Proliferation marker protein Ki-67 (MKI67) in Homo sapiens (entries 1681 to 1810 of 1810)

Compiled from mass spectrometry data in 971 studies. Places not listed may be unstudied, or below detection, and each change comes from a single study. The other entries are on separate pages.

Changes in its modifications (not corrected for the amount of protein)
T2203 phosphorylation (P46013): human BL-2 Burkitt lymphoma cells; 30 min anti-IgM stimulation vs unstimulated, both with DMSO solvent: 4.2-fold lower (n=2)
T2203 phosphorylation (P46013): human PANC-1 pancreatic carcinoma cells; vvDD-IL2 vaccinia virus infection vs mock: 1.4-fold lower (n=4)
T2203 phosphorylation (P46013): human SW-480 colorectal adenocarcinoma cells; LB-100 (4 µM, 12 h) vs untreated: 3.1-fold higher (n=4)
T2203 phosphorylation (P46013): human U251 glioblastoma cells; 10 µM ALGERNON (72 h) vs untreated: 2.6-fold higher (n=4)
T2211 phosphorylation (P46013): human PANC-1 pancreatic carcinoma cells; vvDD-IL2 vaccinia virus infection vs mock: 1.3-fold lower (n=4)
T2212 phosphorylation (P46013): human A549 cells; HBSS starvation (1 h) vs fed DMEM: 2.5-fold lower (n=6)
T2212 phosphorylation (P46013): human BL-2 Burkitt lymphoma cells; 30 min anti-IgM stimulation vs unstimulated, both with DMSO solvent: 3.2-fold lower (n=2)
T2212 phosphorylation (P46013): human PANC-1 pancreatic carcinoma cells; vvDD-IL2 vaccinia virus infection vs mock: 1.4-fold lower (n=4)
T2212 phosphorylation (P46013): human pancreatic ductal adenocarcinoma cells; copanlisib (24 h) vs vehicle control (24 h): 1.9-fold lower (n=3)
T2212 phosphorylation (P46013): human pancreatic ductal adenocarcinoma cells; copanlisib plus subasumstat (24 h) vs vehicle control (24 h): 2.1-fold lower (n=3)
T2212 phosphorylation (P46013): human U251 glioblastoma cells; 10 µM ALGERNON (72 h) vs untreated: 2.1-fold higher (n=4)
T2231 phosphorylation (P46013): human BE(2)-C MYCN-amplified neuroblastoma cells; vincristine vs untreated: 5.4-fold higher (n=3)
T2231 phosphorylation (P46013): human BL-2 Burkitt lymphoma cells; 30 min anti-IgM stimulation vs unstimulated, both with DMSO solvent: 2.9-fold lower (n=2)
T2231 phosphorylation (P46013): human HCT116 cells; Salmonella infection (2 h) vs uninfected: 2.3-fold lower (n=3)
T2231 phosphorylation (P46013): human HCT116 cells; Salmonella infection for 2 h vs 30 min: 2.1-fold lower (n=3)
T2231 phosphorylation (P46013): human OVCAR5 ovarian cancer cells; cisplatin for 24 h vs untreated, V5 control cells: quantified only in V5 cisplatin 24h (n=4)
T2231 phosphorylation (P46013): human PANC-1 pancreatic carcinoma cells; vvDD-IL2 vaccinia virus infection vs mock: 1.8-fold lower (n=4)
T2231 phosphorylation (P46013): human retinal pigment epithelial cells; okadaic acid vs untreated: 2.8-fold higher (n=3)
T2231 phosphorylation (P46013): human RPE-1 retinal pigment epithelial cells; DYRK1A(WT)-SFB overexpression vs parental: 3.5-fold lower (n=4)
T2231 phosphorylation (P46013): human RPE-1 retinal pigment epithelial cells; kinase-dead DYRK1A(K188R)-SFB vs wild-type DYRK1A-SFB overexpression: 3-fold higher (n=4)
T2231 phosphorylation (P46013): human SW-480 colorectal adenocarcinoma cells; LB-100 (4 µM, 12 h) vs untreated: 3.6-fold higher (n=4)
T2231 phosphorylation (P46013): human U251 glioblastoma cells; 10 µM ALGERNON (72 h) vs untreated: 2.2-fold higher (n=4)
T2233 phosphorylation (P46013): human RPE-1 retinal pigment epithelial cells; DYRK1A(WT)-SFB overexpression vs parental: 5-fold lower (n=4)
T2233 phosphorylation (P46013): human RPE-1 retinal pigment epithelial cells; kinase-dead DYRK1A(K188R)-SFB vs wild-type DYRK1A-SFB overexpression: 3.8-fold higher (n=4)
T2259 phosphorylation (P46013): human BL-2 Burkitt lymphoma cells; 30 min anti-IgM stimulation vs unstimulated, both with DMSO solvent: 4.2-fold lower (n=2)
T2259 phosphorylation (P46013): human PANC-1 pancreatic carcinoma cells; vvDD-IL2 vaccinia virus infection vs mock: 1.5-fold lower (n=4)
T2259 phosphorylation (P46013): human retinal pigment epithelial cells; USP7 inhibitor (4 h) vs untreated: 1.4-fold higher (n=2)
T2259 phosphorylation (P46013): human retinal pigment epithelial cells; okadaic acid vs untreated: 1.9-fold higher (n=3)
T2268 phosphorylation (P46013): human A549 cells; HBSS starvation (1 h) vs fed DMEM: 3-fold lower (n=6)
T2268 phosphorylation (P46013): human BL-2 Burkitt lymphoma cells; 30 min anti-IgM stimulation vs unstimulated, both with DMSO solvent: 5.5-fold lower (n=2)
T2268 phosphorylation (P46013): human MIA PaCa-2 pancreatic cancer cells; MRTX1257 (24 h) vs DMSO: 1.9-fold lower (n=4)
T2268 phosphorylation (P46013): human PANC-1 pancreatic carcinoma cells; vvDD-IL2 vaccinia virus infection vs mock: 1.9-fold lower (n=4)
T2268 phosphorylation (P46013): human retinal pigment epithelial cells; okadaic acid vs untreated: 1.4-fold higher (n=3)
T2268 phosphorylation (P46013): human SW-480 colorectal adenocarcinoma cells; LB-100 (4 µM, 12 h) vs untreated: 3.4-fold higher (n=4)
T2305 phosphorylation (P46013): human BL-2 Burkitt lymphoma cells; 30 min anti-IgM stimulation vs unstimulated, both with DMSO solvent: 4.2-fold lower (n=2)
T2305 phosphorylation (P46013): human MIA PaCa-2 pancreatic cancer cells; MRTX1257 (24 h) vs DMSO: 2.1-fold lower (n=4)
T2305 phosphorylation (P46013): human SW837 colorectal cancer cells; MRTX1257 (24 h) vs DMSO: 1.4-fold lower (n=4)
T2325 phosphorylation (P46013): human 5637 bladder cancer cells; hypoxia and glucose deprivation vs normoxia and glucose-replete: quantified only in 5637 normoxia (n=3)
T2325 phosphorylation (P46013): human A549 cells; HBSS starvation (1 h) vs fed DMEM: 2.6-fold lower (n=6)
T2325 phosphorylation (P46013): human BL-2 Burkitt lymphoma cells; 30 min anti-IgM stimulation vs unstimulated, both with DMSO solvent: 6.7-fold lower (n=2)
T2325 phosphorylation (P46013): human cardiac myocytes (HCM) in culture; 10% serum (10 min) vs untreated: 3.3-fold lower (n=4)
T2325 phosphorylation (P46013): human MIA PaCa-2 pancreatic cancer cells; MRTX1257 (24 h) vs DMSO: 1.9-fold lower (n=4)
T2325 phosphorylation (P46013): human PANC-1 pancreatic carcinoma cells; vvDD-IL2 vaccinia virus infection vs mock: 1.8-fold lower (n=4)
T2325 phosphorylation (P46013): human RPE-1 retinal pigment epithelial cells; DYRK1A(WT)-SFB overexpression vs parental: 2.6-fold lower (n=4)
T2325 phosphorylation (P46013): human RPE-1 retinal pigment epithelial cells; kinase-dead DYRK1A(K188R)-SFB vs wild-type DYRK1A-SFB overexpression: 2.9-fold higher (n=4)
T2325 phosphorylation (P46013): human pluripotent stem cells differentiating into cerebral organoids; 4 days vs 0 min of differentiation: 1.5-fold lower (n=4)
T2325 phosphorylation (P46013): human pluripotent stem cells differentiating into cerebral organoids; 8 days vs 0 min of differentiation: 1.5-fold lower (n=4)
T2325 phosphorylation (P46013): human SW-480 colorectal adenocarcinoma cells; LB-100 (4 µM, 12 h) vs untreated: 4.4-fold higher (n=4)
T2325 phosphorylation (P46013): human SW837 colorectal cancer cells; MRTX1257 (72 h) vs DMSO: 1.7-fold lower (n=4)
T2328 phosphorylation (P46013): human A549 cells; HBSS starvation (1 h) vs fed DMEM: 2.7-fold lower (n=6)
T2328 phosphorylation (P46013): human MIA PaCa-2 cells; 10% serum (10 min) vs untreated: 7-fold lower (n=4)
T2328 phosphorylation (P46013): human OVCAR5 ovarian cancer cells; cisplatin for 24 h vs untreated, V5-CT45 cells: 2-fold higher (n=4)
T2333 phosphorylation (P46013): human PANC-1 pancreatic carcinoma cells; vvDD-IL2 vaccinia virus infection vs mock: 1.8-fold lower (n=4)
T2333 phosphorylation (P46013): human pancreatic ductal adenocarcinoma cells; copanlisib (24 h) vs vehicle control (24 h): 2.3-fold lower (n=3)
T2333 phosphorylation (P46013): human pancreatic ductal adenocarcinoma cells; copanlisib plus subasumstat (24 h) vs vehicle control (24 h): 2.5-fold lower (n=3)
T2352 phosphorylation (P46013): human HaCaT cells; 10% serum (10 min) vs untreated: 3.7-fold lower (n=4)
T2352 phosphorylation (P46013): human OVCAR5 ovarian cancer cells; cisplatin for 24 h vs untreated, V5-CT45 cells: 4.5-fold higher (n=4)
T2352 phosphorylation (P46013): human pancreatic ductal adenocarcinoma cells; copanlisib plus subasumstat (24 h) vs vehicle control (24 h): 1.8-fold lower (n=3)
T2352 phosphorylation (P46013): human SW-480 colorectal adenocarcinoma cells; LB-100 (4 µM, 12 h) vs untreated: 3.2-fold higher (n=4)
T2389 phosphorylation (P46013): human A549 cells; HBSS starvation (1 h) vs fed DMEM: 2.7-fold lower (n=6)
T2389 phosphorylation (P46013): human BL-2 Burkitt lymphoma cells; 30 min anti-IgM stimulation vs unstimulated, both with DMSO solvent: 5.1-fold lower (n=2)
T2389 phosphorylation (P46013): human PANC-1 pancreatic carcinoma cells; vvDD-IL2 vaccinia virus infection vs mock: 1.6-fold lower (n=4)
T2389 phosphorylation (P46013): human SW-480 colorectal adenocarcinoma cells; LB-100 (4 µM, 12 h) vs untreated: 3.4-fold higher (n=4)
T2406 phosphorylation (P46013): human BL-2 Burkitt lymphoma cells; 30 min anti-IgM stimulation vs unstimulated, both with DMSO solvent: 2.6-fold lower (n=2)
T2406 phosphorylation (P46013): human BT-474 cells; 10% serum (10 min) vs untreated: 4-fold lower (n=4)
T2406 phosphorylation (P46013): human DLD-1 cells; 10% serum (10 min) vs untreated: 1.5-fold lower (n=4)
T2406 phosphorylation (P46013): human HCT116 cells; Salmonella infection (2 h) vs uninfected: 2.4-fold lower (n=3)
T2406 phosphorylation (P46013): human HCT116 cells; Salmonella infection for 2 h vs 30 min: 2-fold lower (n=3)
T2406 phosphorylation (P46013): human MIA PaCa-2 pancreatic cancer cells; MRTX1257 (24 h) vs DMSO: 1.6-fold lower (n=4)
T2406 phosphorylation (P46013): human ML-1 cells; 10% serum (10 min) vs untreated: 8.6-fold lower (n=4)
T2406 phosphorylation (P46013): human PANC-1 pancreatic carcinoma cells; vvDD-IL2 vaccinia virus infection vs mock: 1.4-fold lower (n=4)
T2406 phosphorylation (P46013): human pancreatic ductal adenocarcinoma cells; copanlisib plus subasumstat (24 h) vs vehicle control (24 h): 2-fold lower (n=3)
T2406 phosphorylation (P46013): human retinal pigment epithelial cells; okadaic acid vs untreated: 2.1-fold higher (n=3)
T2406 phosphorylation (P46013): human RPE-1 retinal pigment epithelial cells; DYRK1A(WT)-SFB overexpression vs parental: 3.1-fold lower (n=4)
T2406 phosphorylation (P46013): human RPE-1 retinal pigment epithelial cells; kinase-dead DYRK1A(K188R)-SFB vs wild-type DYRK1A-SFB overexpression: 3.2-fold higher (n=4)
T2406 phosphorylation (P46013): human pluripotent stem cells differentiating into cerebral organoids; 8 days vs 0 min of differentiation: 1.4-fold lower (n=4)
T2406 phosphorylation (P46013): human SW-480 colorectal adenocarcinoma cells; LB-100 (4 µM, 12 h) vs untreated: 2.6-fold higher (n=4)
T2406 phosphorylation (P46013): human SW837 colorectal cancer cells; MRTX1257 (72 h) vs DMSO: 2-fold lower (n=4)
T2406 phosphorylation (P46013): human U251 glioblastoma cells; 10 µM ALGERNON (72 h) vs untreated: 2.5-fold higher (n=4)
T2426 phosphorylation (P46013): human BL-2 Burkitt lymphoma cells; 30 min anti-IgM stimulation vs unstimulated, both with DMSO solvent: 4.9-fold lower (n=2)
T2426 phosphorylation (P46013): human retinal pigment epithelial cells; USP7 inhibitor (2 h) vs untreated: 1.6-fold higher (n=3)
T2426 phosphorylation (P46013): human retinal pigment epithelial cells; USP7 inhibitor (4 h) vs untreated: 1.8-fold higher (n=2)
T2426 phosphorylation (P46013): human retinal pigment epithelial cells; okadaic acid vs untreated: 1.9-fold higher (n=3)
T2446 phosphorylation (P46013): human SW-480 colorectal adenocarcinoma cells; LB-100 (4 µM, 12 h) vs untreated: 3-fold higher (n=4)
T2504 phosphorylation (P46013): human RPE1 epithelial cells; DYRK1B-SFB overexpression (doxycycline, 36 h) vs DYRK1B control line: 8.4-fold lower (n=2)
T2504 phosphorylation (P46013): human RPE-1 retinal pigment epithelial cells; DYRK1A(WT)-SFB overexpression vs parental: 4.1-fold lower (n=4)
T2504 phosphorylation (P46013): human RPE-1 retinal pigment epithelial cells; kinase-dead DYRK1A(K188R)-SFB vs wild-type DYRK1A-SFB overexpression: 4.5-fold higher (n=4)
T2692 phosphorylation (P46013): human HaCaT cells; 10% serum (10 min) vs untreated: 23-fold lower (n=4)
T2692 phosphorylation (P46013): human pancreatic ductal adenocarcinoma cells; copanlisib (24 h) vs vehicle control (24 h): 3.8-fold lower (n=3)
T2692 phosphorylation (P46013): human pancreatic ductal adenocarcinoma cells; copanlisib plus subasumstat (24 h) vs vehicle control (24 h): 3.4-fold lower (n=3)
T2692 phosphorylation (P46013): human U937 cells (control clones); TNF plus Smac mimetic plus IDN-6556 vs TNF plus Smac mimetic (3 h): quantified only in TNF+Smac 3 h (n=7)
T2750 phosphorylation (P46013): human RPE-1 retinal pigment epithelial cells; DYRK1A(WT)-SFB overexpression vs parental: 1.7-fold lower (n=4)
T2773 phosphorylation (P46013): human A549 cells; HBSS starvation (1 h) vs fed DMEM: 2.9-fold lower (n=6)
T2773 phosphorylation (P46013): human BL-2 Burkitt lymphoma cells; 30 min anti-IgM stimulation vs unstimulated, both with DMSO solvent: 5.1-fold lower (n=2)
T2773 phosphorylation (P46013): human PANC-1 pancreatic carcinoma cells; vvDD-IL2 vaccinia virus infection vs mock: 1.4-fold lower (n=4)
T2864 phosphorylation (P46013): human PANC-1 pancreatic carcinoma cells; vvDD-IL2 vaccinia virus infection vs mock: 1.7-fold higher (n=4)
T2949 phosphorylation (P46013): human A549 cells; HBSS starvation (1 h) vs fed DMEM: 1.7-fold lower (n=6)
T328 phosphorylation (P46013): human MIA PaCa-2 pancreatic cancer cells; MRTX1257 (24 h) vs DMSO: 1.5-fold lower (n=4)
T328 phosphorylation (P46013): human PANC-1 pancreatic carcinoma cells; vvDD-IL2 vaccinia virus infection vs mock: 1.4-fold lower (n=4)
T328 phosphorylation (P46013): human retinal pigment epithelial cells; USP7 inhibitor (4 h) vs untreated: 1.5-fold higher (n=2)
T328 phosphorylation (P46013): human RPE1 epithelial cells; DYRK1B-SFB overexpression (doxycycline, 36 h) vs DYRK1B control line: 1.9-fold lower (n=2)
T328 phosphorylation (P46013): human RPE-1 retinal pigment epithelial cells; DYRK1A(WT)-SFB overexpression vs parental: 3.4-fold lower (n=4)
T328 phosphorylation (P46013): human RPE-1 retinal pigment epithelial cells; kinase-dead DYRK1A(K188R)-SFB vs wild-type DYRK1A-SFB overexpression: 4-fold higher (n=4)
T328 phosphorylation (P46013): human SW-480 colorectal adenocarcinoma cells; LB-100 (4 µM, 12 h) vs untreated: quantified only in LB-100 (n=4)
T347 phosphorylation (P46013): human BL-2 Burkitt lymphoma cells; 30 min anti-IgM stimulation vs unstimulated, both with DMSO solvent: 4.5-fold lower (n=2)
T347 phosphorylation (P46013): human PANC-1 pancreatic carcinoma cells; vvDD-IL2 vaccinia virus infection vs mock: 1.4-fold lower (n=4)
T347 phosphorylation (P46013): human pancreatic ductal adenocarcinoma cells; copanlisib plus subasumstat (24 h) vs vehicle control (24 h): 1.6-fold lower (n=3)
T347 phosphorylation (P46013): human U251 glioblastoma cells; 10 µM ALGERNON (72 h) vs untreated: 2.2-fold higher (n=4)
T401 phosphorylation (P46013): human BL-2 Burkitt lymphoma cells; 30 min anti-IgM stimulation vs unstimulated, both with DMSO solvent: 2.5-fold lower (n=2)
T543 phosphorylation (P46013): human A549 cells; HBSS starvation (1 h) vs fed DMEM: 2.5-fold lower (n=6)
T543 phosphorylation (P46013): human BL-2 Burkitt lymphoma cells; 30 min anti-IgM stimulation vs unstimulated, both with DMSO solvent: 3.2-fold lower (n=2)
T543 phosphorylation (P46013): human HCT116 cells; Salmonella infection (30 min) vs uninfected: 2.8-fold lower (n=3)
T543 phosphorylation (P46013): human HCT116 cells; Salmonella infection (2 h) vs uninfected: 4.3-fold lower (n=3)
T543 phosphorylation (P46013): human PANC-1 pancreatic carcinoma cells; vvDD-IL2 vaccinia virus infection vs mock: 1.5-fold lower (n=4)
T543 phosphorylation (P46013): human pancreatic ductal adenocarcinoma cells; copanlisib plus subasumstat (24 h) vs vehicle control (24 h): 2.1-fold lower (n=3)
T543 phosphorylation (P46013): human SW-480 colorectal adenocarcinoma cells; LB-100 (4 µM, 12 h) vs untreated: 4.1-fold higher (n=4)
T588 phosphorylation (P46013): human PANC-1 pancreatic carcinoma cells; vvDD-IL2 vaccinia virus infection vs mock: 1.3-fold lower (n=4)
T588 phosphorylation (P46013): human pluripotent stem cells differentiating into cerebral organoids; 8 days vs 0 min of differentiation: 1.3-fold lower (n=4)
T588 phosphorylation (P46013): human SW-480 colorectal adenocarcinoma cells; LB-100 (4 µM, 12 h) vs untreated: 4.9-fold higher (n=4)
T761 phosphorylation (P46013): human A549 cells; HBSS starvation (1 h) vs fed DMEM: 2.7-fold lower (n=6)
T761 phosphorylation (P46013): human BL-2 Burkitt lymphoma cells; 30 min anti-IgM stimulation vs unstimulated, both with DMSO solvent: 4.8-fold lower (n=2)
T761 phosphorylation (P46013): human MIA PaCa-2 pancreatic cancer cells; MRTX1257 (24 h) vs DMSO: 2-fold lower (n=4)
T761 phosphorylation (P46013): human PANC-1 pancreatic carcinoma cells; vvDD-IL2 vaccinia virus infection vs mock: 2.3-fold lower (n=4)
T761 phosphorylation (P46013): human SW837 colorectal cancer cells; MRTX1257 (72 h) vs DMSO: 2-fold lower (n=4)
T858 phosphorylation (P46013): human pluripotent stem cells differentiating into cerebral organoids; 4 days vs 0 min of differentiation: 1.7-fold lower (n=4)
T858 phosphorylation (P46013): human pluripotent stem cells differentiating into cerebral organoids; 8 days vs 0 min of differentiation: 2-fold lower (n=4)
Y1552 phosphotyrosine (P46013): human TMD8 lymphoma cells expressing BTK; pirtobrutinib vs DMSO in BTK L528W cells: 1.7-fold lower (n=3)
Y340 phosphotyrosine (P46013): human TMD8 lymphoma cells expressing BTK; BTK L528W vs wild-type BTK, both DMSO-treated: 1.4-fold higher (n=2)
Y340 phosphotyrosine (P46013): human TMD8 lymphoma cells expressing BTK; pirtobrutinib vs DMSO in BTK L528W cells: 1.5-fold lower (n=3)
Y351 phosphorylation (P46013): human U251 glioblastoma cells; 10 µM ALGERNON (72 h) vs untreated: 2.4-fold higher (n=4)